## PQBP1 – Polyglutamine-binding protein 1 in Bos taurus

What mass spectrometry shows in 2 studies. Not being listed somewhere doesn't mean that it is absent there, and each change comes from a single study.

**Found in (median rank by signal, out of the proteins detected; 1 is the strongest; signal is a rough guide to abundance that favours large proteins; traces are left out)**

* myoblasts [rank 1300 of 4800 (1 study)]
* testis [rank 2300 of 4400 (1 study)]

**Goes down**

* primary bovine myoblast lines derived from skeletal muscle and expanded in culture; conventional differentiation medium vs undifferentiated myoblasts in myoblast medium: 1.5× (n=2)